# Xenopus laevis nucb1.L (Nucleobindin 1 L homeolog isoform X1)

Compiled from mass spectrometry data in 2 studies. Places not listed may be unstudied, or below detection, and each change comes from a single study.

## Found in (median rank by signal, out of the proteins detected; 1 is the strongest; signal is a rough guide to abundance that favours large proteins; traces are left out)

- oocytes | rank 2500 of 5100 (1 study)

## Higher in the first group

- Xenopus laevis A6-MCI kidney epithelial cells (inducible Multicilin) | dexamethasone (48 h) vs not induced | 1.9x (n=3)
- Xenopus laevis A6-MCI kidney epithelial cells (inducible Multicilin) | dexamethasone (72 h) vs not induced | 1.7x (n=3)